Protein abundance in engineered Escherichia coli strain sJR103 (1 to 403 of 1613)

Escherichia coli was engineered to draw extra reducing power (NADH) from hydrogen gas, through the soluble hydrogenase of Cupriavidus necator H16, or from formate, through a formate dehydrogenase from Pseudomonas sp. 101. The aim is to supply energy without burning carbon to CO2 in the TCA cycle. Whole-cell protein from strain sJR103, one of the engineered strains, was measured by label-free data-independent acquisition.

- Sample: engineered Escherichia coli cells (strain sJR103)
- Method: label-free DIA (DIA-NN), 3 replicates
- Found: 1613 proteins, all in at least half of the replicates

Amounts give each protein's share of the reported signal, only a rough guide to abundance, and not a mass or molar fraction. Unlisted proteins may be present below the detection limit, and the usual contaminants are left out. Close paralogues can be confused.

1. tufA/tufB; 4.3%
2. dnaK; 2.6%
3. gapA; 2.3%
4. ompA; 2.3%
5. groEL; 2.1%
6. oppA; 1.4%
7. aceE; 1.3%
8. acnB; 1.3%
9. icd; 1.2%
10. tnaA; 1%
11. pflB; 0.91%
12. gatZ; 0.78%
13. fusA; 0.74%
14. gltA; 0.72%
15. aceF; 0.72%
16. sucA; 0.71%
17. lpdA; 0.71%
18. aldA; 0.68%
19. groES; 0.68%
20. dps; 0.66%
21. sdhA; 0.64%
22. gatY; 0.63%
23. clpB; 0.62%
24. sucC; 0.6%
25. atpA; 0.59%
26. sucB; 0.58%
27. rpoB; 0.58%
28. tig; 0.57%
29. eno; 0.56%
30. atpD; 0.55%
31. rpsA; 0.54%
32. pgk; 0.52%
33. rplJ; 0.51%
34. rpoC; 0.49%
35. rpsD; 0.49%
36. rplE; 0.47%
37. aceA; 0.46%
38. dppA; 0.44%
39. ahpC; 0.44%
40. htpG; 0.44%
41. rpsC; 0.43%
42. adhE; 0.4%
43. lon; 0.39%
44. tsf; 0.39%
45. rplA; 0.38%
46. rpsE; 0.38%
47. grcA; 0.38%
48. rplI; 0.35%
49. talB; 0.34%
50. rpoA; 0.34%
51. gnd; 0.33%
52. rplF; 0.33%
53. guaA; 0.32%
54. fabB; 0.32%
55. znuA; 0.32%
56. yceF; 0.32%
57. ppsA; 0.31%
58. hslU; 0.31%
59. pnp; 0.31%
60. cspC; 0.29%
61. gpmA; 0.29%
62. fbaA; 0.27%
63. crr; 0.27%
64. rplB; 0.27%
65. rplL; 0.27%
66. pykA; 0.26%
67. rplD; 0.26%
68. iscS; 0.26%
69. pykF; 0.26%
70. maeB; 0.26%
71. ibpA; 0.26%
72. rpsB; 0.26%
73. pckA; 0.25%
74. pepD; 0.25%
75. infB; 0.25%
76. cysK; 0.24%
77. ileS; 0.24%
78. rpsG; 0.24%
79. rplK; 0.24%
80. rpsJ; 0.23%
81. tpx; 0.23%
82. ppc; 0.23%
83. rpsF; 0.23%
84. pta; 0.22%
85. gatA; 0.22%
86. ompF; 0.22%
87. sodA; 0.22%
88. glyA; 0.22%
89. guaB; 0.21%
90. gcvP; 0.21%
91. hupA; 0.21%
92. aspA; 0.2%
93. tktA; 0.2%
94. aspS; 0.2%
95. rpsI; 0.2%
96. sdhB; 0.2%
97. rplV; 0.2%
98. gyrB; 0.19%
99. ptsI; 0.19%
100. ndk; 0.19%
101. clpA; 0.18%
102. grpE; 0.18%
103. ibpB; 0.18%
104. rplC; 0.18%
105. rbsB; 0.18%
106. aspC; 0.18%
107. sodB; 0.18%
108. pheT; 0.18%
109. acpP; 0.18%
110. rplY; 0.17%
111. rplQ; 0.17%
112. rpsM; 0.17%
113. rplO; 0.17%
114. prs; 0.16%
115. nusA; 0.16%
116. gatB; 0.16%
117. proS; 0.16%
118. serA; 0.16%
119. rplS; 0.16%
120. tcyJ; 0.16%
121. rho; 0.16%
122. nuoG; 0.15%
123. cspE; 0.15%
124. nuoC; 0.15%
125. crp; 0.15%
126. fabI; 0.15%
127. thrA; 0.15%
128. uspA; 0.15%
129. hupB; 0.15%
130. hns; 0.15%
131. purA; 0.15%
132. pepB; 0.15%
133. glyS; 0.15%
134. fabA; 0.15%
135. galU; 0.15%
136. pepN; 0.15%
137. fbaB; 0.14%
138. adk; 0.14%
139. gabT; 0.14%
140. acs; 0.14%
141. oppF; 0.14%
142. valS; 0.14%
143. gcvT; 0.14%
144. fabG; 0.14%
145. lysS; 0.14%
146. serS; 0.14%
147. rpsH; 0.14%
148. acnA; 0.14%
149. rplR; 0.14%
150. rplN; 0.14%
151. alaS; 0.14%
152. katE; 0.13%
153. ppa; 0.13%
154. ompX; 0.13%
155. katG; 0.13%
156. frr; 0.13%
157. rpsK; 0.13%
158. rpsS; 0.13%
159. ftsH; 0.13%
160. fliC; 0.13%
161. rplM; 0.13%
162. rpsL; 0.13%
163. dapF; 0.12%
164. aceB; 0.12%
165. gabD; 0.12%
166. ptsH; 0.12%
167. fumA; 0.12%
168. gatD; 0.12%
169. putA; 0.12%
170. bamA; 0.12%
171. recA; 0.12%
172. frdA; 0.11%
173. thrS; 0.11%
174. asd; 0.11%
175. rplP; 0.11%
176. tpiA; 0.11%
177. manX; 0.11%
178. prlC; 0.11%
179. tar; 0.11%
180. pgi; 0.11%
181. wrbA; 0.11%
182. rplX; 0.11%
183. ftsZ; 0.11%
184. ldhA; 0.11%
185. ettA; 0.11%
186. clpX; 0.11%
187. metQ; 0.11%
188. rplT; 0.11%
189. secA; 0.11%
190. leuS; 0.11%
191. gyrA; 0.1%
192. ackA; 0.1%
193. glnA; 0.1%
194. yeaG; 0.1%
195. asnS; 0.1%
196. glcB; 0.1%
197. ridA; 0.1%
198. rpmB; 0.1%
199. rplU; 0.099%
200. sthA; 0.099%
201. rpsO; 0.099%
202. rpsU; 0.099%
203. deoB; 0.098%
204. slyD; 0.098%
205. accA; 0.098%
206. pgm; 0.097%
207. arcA; 0.096%
208. bfr; 0.096%
209. hldD; 0.095%
210. glnS; 0.094%
211. ilvC; 0.094%
212. ydfG; 0.094%
213. dapD; 0.094%
214. mreB; 0.092%
215. rpsP; 0.091%
216. ihfA; 0.091%
217. argT; 0.091%
218. yeaD; 0.09%
219. ompC; 0.09%
220. ybeZ; 0.088%
221. yajQ; 0.088%
222. atpG; 0.088%
223. rpsT; 0.087%
224. fkpA; 0.087%
225. gltI; 0.087%
226. rpmC; 0.086%
227. minD; 0.085%
228. gltX; 0.085%
229. gmhA; 0.085%
230. osmC; 0.084%
231. amyA; 0.084%
232. infC; 0.084%
233. mglB; 0.084%
234. rpsR; 0.083%
235. raiA; 0.083%
236. rne; 0.082%
237. phoP; 0.082%
238. dnaJ; 0.082%
239. pyrG; 0.081%
240. metG; 0.08%
241. ydgA; 0.079%
242. skp; 0.079%
243. yahK; 0.078%
244. pal; 0.078%
245. glmM; 0.078%
246. tyrS; 0.078%
247. zinT; 0.077%
248. pheS; 0.077%
249. ppiB; 0.077%
250. eda; 0.076%
251. dadA; 0.076%
252. glnH; 0.076%
253. deoD; 0.076%
254. ribE; 0.076%
255. osmE; 0.075%
256. hisS; 0.075%
257. atpH; 0.075%
258. clpP; 0.075%
259. serC; 0.074%
260. oppD; 0.074%
261. gpr; 0.074%
262. speA; 0.073%
263. ppiD; 0.072%
264. fadB; 0.072%
265. talA; 0.071%
266. pfkA; 0.07%
267. osmY; 0.07%
268. malE; 0.07%
269. astC; 0.069%
270. hflK; 0.069%
271. metE; 0.069%
272. trxA; 0.068%
273. glmS; 0.068%
274. hflC; 0.068%
275. cysP; 0.067%
276. ydgH; 0.067%
277. sspA; 0.067%
278. udp; 0.066%
279. upp; 0.066%
280. typA; 0.065%
281. zapG; 0.065%
282. gatC; 0.065%
283. nrdA; 0.065%
284. ndh; 0.065%
285. cnoX; 0.064%
286. trpB; 0.063%
287. aldB; 0.063%
288. mfd; 0.063%
289. atpF; 0.063%
290. grxB; 0.063%
291. rpmA; 0.063%
292. kdsA; 0.063%
293. maeA; 0.063%
294. topA; 0.062%
295. ydfZ; 0.061%
296. luxS; 0.061%
297. pepQ; 0.06%
298. kbp; 0.059%
299. fabD; 0.059%
300. ompT; 0.059%
301. fklB; 0.059%
302. fabF; 0.059%
303. ydcS; 0.058%
304. acrA; 0.057%
305. modA; 0.057%
306. tolB; 0.057%
307. hldE; 0.057%
308. kbl; 0.057%
309. dadX; 0.057%
310. rpmD; 0.056%
311. zwf; 0.056%
312. rpoZ; 0.056%
313. tmaR; 0.056%
314. accD; 0.056%
315. potD; 0.055%
316. lrp; 0.055%
317. tsx; 0.055%
318. add; 0.055%
319. lepA; 0.055%
320. tabA; 0.055%
321. ybaY; 0.055%
322. yqjD; 0.055%
323. map; 0.055%
324. trpE; 0.054%
325. fabH; 0.054%
326. rpsQ; 0.054%
327. prfB; 0.054%
328. rfbA; 0.054%
329. rpoD; 0.053%
330. surA; 0.053%
331. dacC; 0.053%
332. nfuA; 0.053%
333. yaeH; 0.053%
334. ahpF; 0.052%
335. cydA; 0.052%
336. accC; 0.052%
337. mdoG; 0.052%
338. dacA; 0.051%
339. efp; 0.051%
340. ihfB; 0.051%
341. yidC; 0.051%
342. cyoA; 0.051%
343. nadE; 0.05%
344. bamB; 0.05%
345. ykgM; 0.05%
346. mlaC; 0.049%
347. panC; 0.049%
348. rpsN; 0.049%
349. ygfZ; 0.048%
350. nuoF; 0.048%
351. pepP; 0.048%
352. ygiW; 0.048%
353. glgC; 0.047%
354. secB; 0.047%
355. yahO; 0.047%
356. greA; 0.047%
357. rnr; 0.047%
358. mtlA; 0.047%
359. trpA; 0.047%
360. hemL; 0.047%
361. cirA; 0.046%
362. nusG; 0.046%
363. ychF; 0.046%
364. galF; 0.046%
365. fbp; 0.046%
366. btsT; 0.045%
367. metK; 0.045%
368. hslV; 0.045%
369. gpmI; 0.045%
370. gstA; 0.044%
371. gstB; 0.044%
372. ybeD; 0.044%
373. ribB; 0.044%
374. pepA; 0.044%
375. polA; 0.044%
376. rpiA; 0.044%
377. manA; 0.043%
378. ybjP; 0.043%
379. argS; 0.043%
380. ydjA; 0.043%
381. fumC; 0.043%
382. iscU; 0.042%
383. purH; 0.042%
384. deoC; 0.042%
385. acuI; 0.042%
386. patD; 0.042%
387. selD; 0.042%
388. nuoB; 0.042%
389. yfbU; 0.042%
390. pgl; 0.041%
391. zapB; 0.041%
392. rpmF; 0.041%
393. ycaC; 0.041%
394. yggE; 0.041%
395. lptD; 0.041%
396. tdh; 0.041%
397. uspF; 0.04%
398. tdcF; 0.04%
399. dld; 0.04%
400. yjbJ; 0.04%
401. bamD; 0.04%
402. speB; 0.04%
403. bamC; 0.039%

Values are each protein's share of the total protein signal, not absolute amounts. Translation elongation factors, chaperones (DnaK, GroEL, ClpB) and glycolytic enzymes rank near the top, as expected for E. coli. Pyruvate dehydrogenase, the 2-oxoglutarate dehydrogenase complex, other TCA cycle enzymes and the glyoxylate-shunt enzyme isocitrate lyase (AceA) are also abundant. The galactitol-pathway aldolase subunits GatY and GatZ are unusually prominent.